Title: SYNC (Syncoilin), Homo sapiens

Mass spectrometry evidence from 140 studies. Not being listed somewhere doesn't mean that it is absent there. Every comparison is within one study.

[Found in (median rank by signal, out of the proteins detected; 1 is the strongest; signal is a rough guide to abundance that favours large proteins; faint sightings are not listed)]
  cholangiocytes; rank 700 of 7500 (1 study)
  neuroblastoma cells; rank 410 of 1600 (1 study)
  colorectal adenoma; rank 1000 of 5200 (2 studies, 150 to 1900)
  skeletal muscle fibers; rank 900 of 2400 (5 studies, 750 to 1600)
  cardiac organoids; rank 1500 of 6600 (1 study)
  foreskin fibroblasts; rank 1400 of 5100 (2 studies, 1200 to 1500)
  osteoblasts; rank 1700 of 7100 (1 study)
  mesangial cells; rank 1800 of 6800 (1 study)
  MRC-5 cells; rank 1700 of 5900 (1 study)
  synovial fibroblasts; rank 1400 of 4100 (2 studies, 610 to 2200)
  1BR3-hTERT cells; rank 1900 of 7400 (1 study)
  NCH82 cells; rank 1200 of 2600 (1 study)
  dental pulp stem cells; rank 1600 of 4400 (1 study)
  SNU-423 cells; rank 2000 of 6600 (1 study)
  fibroblasts (Homo sapiens with Murine respirovirus); rank 2100 of 7300 (1 study)
  RCC4 cells; rank 1900 of 6300 (1 study)
  MRC-5 cells (Homo sapiens with Simian adenovirus Y25 with Severe acute respiratory syndrome coronavirus 2); rank 1900 of 5900 (1 study)
  skeletal muscle; rank 1400 of 3100 (8 studies, middle half 1200 to 1500)
  gingival fibroblasts (Homo sapiens with Human alphaherpesvirus 1); rank 1800 of 5200 (1 study)
  HFFF2 cells; rank 2100 of 6700 (1 study)
  fibroblasts; rank 2000 of 6000 (4 studies, 2000 to 4200)
  hTERT RPE-1 cells; rank 2200 of 7100 (3 studies, 2200 to 2300)
  coronary artery smooth muscle cells; rank 1600 of 3600 (2 studies, 1400 to 1800)
  aortic smooth muscle cells; rank 2000 of 5300 (1 study)
  HCA2 fibroblasts; rank 1200 of 2000 (1 study)
  type 1 skeletal muscle fibers; rank 1200 of 1900 (1 study)
  SaOS-2 cells; rank 2400 of 7000 (1 study)
  dermal fibroblasts; rank 2200 of 5700 (6 studies, 1600 to 3100)
  type 2 skeletal muscle fibers; rank 1200 of 1900 (1 study)
  mesenchymal stem cells; rank 2300 of 6300 (3 studies, 2000 to 2700)
  GAMG cells; rank 2400 of 7000 (2 studies, 2400 to 2500)
  BJ-5ta cells; rank 2400 of 6400 (1 study)
  iPSC-derived astrocytes; rank 2500 of 6900 (3 studies, 1400 to 3700)
  KGN cells; rank 1900 of 4100 (3 studies, 1800 to 2000)
  A-498 cells; rank 2600 of 7400 (1 study)
  skin fibroblasts; rank 2000 of 4400 (7 studies, 1700 to 2900)
  glioblastoma cells; rank 2900 of 8700 (2 studies, 2800 to 3000)
  soleus muscle; rank 2100 of 4700 (2 studies, 1300 to 3000)
  bone marrow mesenchymal stromal cells; rank 2200 of 4800 (2 studies, 2100 to 2200)
  HFFF-TERT fibroblasts; rank 2700 of 6900 (2 studies, 1900 to 3500)
  Hs 578T cells; rank 2500 of 5600 (2 studies, 2400 to 2500)
  Tig120 fibroblasts; rank 1900 of 3500 (1 study)
  myotubes; rank 2000 of 3700 (2 studies, 1500 to 2500)
  kidney tubular epithelial cells; rank 3200 of 9200 (1 study)
  HFFF-TERT fibroblasts (Homo sapiens with Vaccinia virus); rank 2800 of 6900 (2 studies, 2000 to 3600)
  U-87 MG cells; rank 3000 of 7900 (2 studies, 2700 to 3200)
  ARPE-19 cells; rank 3100 of 8300 (1 study)
  skeletal muscle myotubes; rank 1900 of 3300 (1 study)
  bone marrow stromal stem cells; rank 2100 of 3700 (1 study)
  hepatic stellate cells; rank 2800 of 6400 (1 study)
  valve interstitial cells; rank 3100 of 7600 (1 study)
  cultured adipocytes; rank 2800 of 6000 (1 study)
  HFFF-TERT fibroblasts (Homo sapiens with human cytomegalovirus); rank 2700 of 5800 (1 study)
  BT-549 cells; rank 3200 of 7200 (2 studies, 1600 to 4700)
  iPSC-derived astrocytes (Homo sapiens with JC polyomavirus); rank 3400 of 7600 (1 study)
  LPS141 cells; rank 3200 of 6600 (1 study)
  myoblasts (Homo sapiens with Zika virus); rank 2300 of 3300 (1 study)
  right atrium; rank 2900 of 5200 (2 studies, 2700 to 3100)
  bone marrow mesenchymal stem cells; rank 3000 of 5500 (2 studies, 1900 to 4100)
  meibomian gland carcinoma cells; rank 2500 of 3800 (1 study)
  keratinocytes; rank 3000 of 4900 (1 study)
  midbrain organoids; rank 3400 of 6300 (1 study)
  Hep3B2.1-7 cells; rank 3500 of 6600 (1 study)
  HFF-1 cells; rank 3700 of 7200 (2 studies, 3400 to 4000)
  TIG-3 cells; rank 3600 of 6700 (1 study)
  synovial membrane; rank 3800 of 7000 (1 study)
  myocardium; rank 3600 of 6000 (1 study)
  osteosarcoma cells; rank 4100 of 7100 (1 study)
  left atrium; rank 3600 of 5300 (1 study)
  IMR-90 cells; rank 4300 of 7500 (1 study)
  iPSC-derived cardiomyocytes; rank 4200 of 6500 (1 study)
  HFFF-TERT fibroblasts (Homo sapiens with Human betaherpesvirus 5); rank 4600 of 7800 (1 study)
  induced pluripotent stem cells; rank 4500 of 7200 (1 study)
  left ventricle; rank 4200 of 6100 (2 studies, 3400 to 4900)
  MD55A3 cells; rank 4800 of 7700 (1 study)
  A549-ACE2 cells (Homo sapiens with Severe acute respiratory syndrome coronavirus 2); rank 4300 of 6300 (1 study)
  embryoid bodies; rank 5400 of 8900 (1 study)
  embryonic stem cells; rank 5400 of 8900 (1 study)
  glioma stem cells; rank 4800 of 7000 (1 study)
  BLM cells; rank 5100 of 7700 (1 study)
  1321N1 cells; rank 6700 of 11000 (1 study)

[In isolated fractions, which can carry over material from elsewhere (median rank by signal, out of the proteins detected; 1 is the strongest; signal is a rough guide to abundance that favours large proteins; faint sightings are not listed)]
  myotubes, culture medium; rank 650 of 2500 (1 study)
  fibroblasts, cytosol; rank 1200 of 6100 (1 study)
  fibroblasts, cytosol (Homo sapiens with Murine respirovirus); rank 1300 of 5900 (1 study)

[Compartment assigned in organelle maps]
  cytosol; SGBS preadipocytes

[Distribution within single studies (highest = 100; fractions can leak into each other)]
  central nervous system cancer cell lines 100, soft tissue cancer cell lines 73, pleura cancer cell lines 54, thyroid cancer cells 43, down to bone cancer cell lines 8
  BT-549 cells 100, HCC1569 cells 19, HCC1187 cells 15, HCC70 cells 13, down to HCC1954 cells 11
  MDA-MB-157 cells 100, SUM149PT cells 18, HCC38 cells 15, BT-20 cells 14, down to HCC1143 cells 11
  BT-549 cells 100, HCC1937 cells 27, MDA-MB-231 cells 22, SUM185PE cells 22, down to HCC2157 cells 17
  hepatic stellate cells 100
  foreskin fibroblasts 100, induced pluripotent stem cells 16, embryoid bodies 13
  foreskin fibroblasts 100, embryoid bodies 30, embryonic stem cells 27
  foreskin fibroblasts 100, embryoid bodies 29, embryonic stem cells 27
  foreskin fibroblasts 100
  RPE1 cells 100, U2OS cells 15, HEK293T cells 9, HCT116 cells 7
  LPS141 cells 100, BLM cells 21, SK-MEL-147 cells 6, NCI-H1975 cells 6
  GAMG cells 100, U2OS cells 2, A549 cells 1, MCF7 cells 1, down to HEK293 cells 1
  HLE cells 100, SNU-182 cells 35, PH5CH-LTm cells 20, PH5CH cells 18, down to HLF cells 6

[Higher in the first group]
  human A549 lung adenocarcinoma cells | bleomycin (60 ug/mL, 72 h) vs DMSO control | 2.1-fold (n=5)
  human ASC/TERT1 adipose-derived mesenchymal stem cells carrying an empty vector | osteogenic induction for 14 days vs growth medium (day 0), mock control cells | 2.6-fold (n=3)
  human ASC/TERT1 adipose-derived mesenchymal stem cells carrying a control shRNA vector | osteogenic induction for 14 days vs growth medium (day 0), control shRNA cells | 3.3-fold (n=3)
  human BT-549 breast cancer cells vs human MCF-10A breast epithelial cells | BT-549 triple-negative breast cancer cells vs non-tumorigenic MCF-10A cells | 2.4-fold (n=9)
  human hTERT RPE-1 retinal pigment epithelial cells | ionizing radiation-induced senescence vs proliferating cells | 1.8-fold (n=4)
  proliferative early-passage human IMR90 lung fibroblasts | Inflachromene (5 days) vs untreated | 1.5-fold (n=3)
  proliferative early-passage human IMR90 lung fibroblasts | DMAG-17 (3 days) vs untreated | 1.7-fold (n=3)
  human induced pluripotent stem cells differentiated into keratinocytes in culture | passage 0 vs day 17 of differentiation | quantified only in Passage 0 (n=5)
  immortalized human KM155C25 skeletal muscle satellite cells | differentiation day 2 (48 h) vs proliferating myoblasts (day -1) | 1.6-fold (n=3)
  immortalized human KM155C25 skeletal muscle satellite cells | differentiation day 3 (72 h) vs proliferating myoblasts (day -1) | 2.5-fold (n=3)
  immortalized human KM155C25 skeletal muscle satellite cells | differentiation day 4 (96 h) vs proliferating myoblasts (day -1) | 3.6-fold (n=3)
  primary human myotubes differentiated in culture from skeletal muscle myoblasts in serum-free medium | IGF1 supplementation vs none, day 5 of differentiation | 1.5-fold (n=4)
  primary human myotubes differentiated in culture from skeletal muscle myoblasts in serum-free medium | IGF1 supplementation vs none, day 10 of differentiation | 1.5-fold (n=4)
  primary human myotubes differentiated in culture from skeletal muscle myoblasts in serum-free medium | day 10 vs day 1 of differentiation, with IGF1 | 2-fold (n=4)
  human NCI-H1944 lung adenocarcinoma cells | IFN-γ (48 h) vs no IFN-γ, both with negative control siRNA | 1.6-fold (n=3)
  human ReNcell neural stem cells differentiated into neurons | day 3 vs day 0 of neuronal induction, 2D culture | 2.2-fold (n=2)
  human ReNcell neural stem cells differentiated into neurons | day 8 vs day 0 of neuronal induction, 2D culture | 2.3-fold (n=2)
  human ReNcell neural stem cells differentiated into neurons | day 18 vs day 0 of neuronal induction, 2D culture | 2.8-fold (n=2)
  human ReNcell neural stem cells differentiated into neurons | day 3 vs day 0 of neuronal induction, 3D culture | 2-fold (n=2); this study has 2 more such comparisons
  human umbilical vein endothelial cells (HUVEC) cultured under flow or static conditions | laminar shear stress vs static | 3.1-fold (n=4)
  human umbilical vein endothelial cells (HUVEC) cultured under flow or static conditions | laminar vs oscillatory shear stress | 3-fold (n=4)

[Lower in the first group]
  human bone marrow-derived mesenchymal stromal cells expanded in culture | adipogenic differentiation (14 days) vs undifferentiated | 3.7-fold (n=5)
  patient-derived GNS166 glioma stem cells cultured as adherent neural stem cell cultures | 5 µM FRB44 vs untreated | 1.6-fold (n=4)
  human HEK293T cells | MG132 vs DMSO in complete medium | 1.6-fold (n=4)
  human HFF-1 foreskin fibroblasts | HCMV infection (72 h) vs mock, in wild-type cells | 2.6-fold (n=4)
  human HFF-1 foreskin fibroblasts | HCMV infection (48 h) vs mock, in ZAP knockout cells | 1.8-fold (n=4)
  human HFF-1 foreskin fibroblasts | HCMV infection (72 h) vs mock, in ZAP knockout cells | 2.3-fold (n=4)
  human induced pluripotent stem cells 201B7 vs human dermal fibroblasts HDF1388 in culture | iPSC 201B7 vs parental dermal fibroblasts | quantified only in Fibroblasts (n=3)
  human KGN granulosa tumor cells | 50 µM forskolin (24 h) vs ethanol solvent control | 1.6-fold (n=3)
  early-stage non-small cell lung cancer tumours | large cell neuroendocrine carcinoma vs adenocarcinoma | 1.4-fold (n=10)
  human MDA-MB-231 breast cancer cells vs human MCF-10A breast epithelial cells | MDA-MB-231 triple-negative breast cancer cells vs non-tumorigenic MCF-10A cells | 1.6-fold (n=9)
  in vitro differentiated human SGBS adipocytes | rosiglitazone vs DMSO (4 days) | 2.8-fold (n=4)
  in vitro differentiated human SGBS adipocytes | 10 µM TBBPA vs DMSO (4 days) | 2.1-fold (n=4)
  in vitro differentiated human SGBS adipocytes | 10 µM TBBPS vs DMSO (4 days) | 2.8-fold (n=4)
  in vitro differentiated human SGBS adipocytes | 10 µM TCBPA vs DMSO (4 days) | 2.4-fold (n=4); this study has 5 more such comparisons
  human U251 glioblastoma cells carrying doxycycline-inducible shRNA | DYRK1A knockdown (doxycycline 72 h) vs same cells without doxycycline | 1.6-fold (n=3)

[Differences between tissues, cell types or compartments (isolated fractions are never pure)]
  Homo sapiens | embryonal carcinoma cells vs foreskin fibroblasts | quantified only in Fibroblasts (n=3)
  Homo sapiens | embryonic stem cells vs foreskin fibroblasts | quantified only in Fibroblasts (n=3)
  Homo sapiens | fibroblasts vs iPSCs | 6.1-fold higher (n=3)
  Homo sapiens | foreskin fibroblasts vs H9 embryonic stem cells | 3.7-fold higher (n=3)
  Homo sapiens | foreskin fibroblasts vs HS980 embryonic stem cells | 3.7-fold higher (n=3)
  Homo sapiens | immortalized HCMEC/D3 cells vs primary HBMVEC | 2.6-fold higher (n=3)
  Homo sapiens | hepatic stellate cells vs hepatocytes | quantified only in Stellate cells (n=3)
  Homo sapiens | HLE cells vs PH5CH hepatocytes | 4.4-fold higher (n=3)

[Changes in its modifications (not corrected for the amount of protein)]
  S132 phosphorylation (Q9H7C4): differentiated human SGBS adipocytes at day 12 vs human SGBS preadipocytes | differentiated adipocytes (solvent) vs preadipocytes | 2.7-fold lower (n=4)
  S26 phosphorylation (Q9H7C4): human retinal pigment epithelial cells | USP7 inhibitor (2 h) vs untreated | 1.5-fold higher (n=3)
  S26 phosphorylation (Q9H7C4): human retinal pigment epithelial cells | USP7 inhibitor (4 h) vs untreated | 1.6-fold higher (n=2)
  S26 phosphorylation (Q9H7C4): human retinal pigment epithelial cells | okadaic acid vs untreated | 1.7-fold higher (n=3)
  S26 phosphorylation (Q9H7C4): human RPE1 epithelial cells | DYRK1B-SFB overexpression (doxycycline, 36 h) vs DYRK1B control line | 2.9-fold higher (n=2)
  S26 phosphorylation (Q9H7C4): human RPE-1 retinal pigment epithelial cells | DYRK1A(WT)-SFB overexpression vs parental | 2.9-fold higher (n=4)
  S26 phosphorylation (Q9H7C4): human RPE-1 retinal pigment epithelial cells | kinase-dead DYRK1A(K188R)-SFB vs wild-type DYRK1A-SFB overexpression | 3.3-fold lower (n=4)
  S26 phosphorylation (Q9H7C4): differentiated human SGBS adipocytes at day 12 | 2 µM rosiglitazone vs solvent control | quantified only in rosiglitazone (n=4)
  S26 phosphorylation (Q9H7C4): differentiated human SGBS adipocytes at day 12 vs human SGBS preadipocytes | differentiated adipocytes (solvent) vs preadipocytes | quantified only in preadipocytes (n=4)
  S325 phosphorylation (Q9H7C4): human MIA PaCa-2 cells | 10% serum (10 min) vs untreated | 1.9-fold higher (n=4)
  S325 phosphorylation (Q9H7C4): differentiated human SGBS adipocytes at day 12 | 2 µM rosiglitazone vs solvent control | 7.7-fold higher (n=4)
  S325 phosphorylation (Q9H7C4): differentiated human SGBS adipocytes at day 12 vs human SGBS preadipocytes | differentiated adipocytes (solvent) vs preadipocytes | 9.9-fold lower (n=4)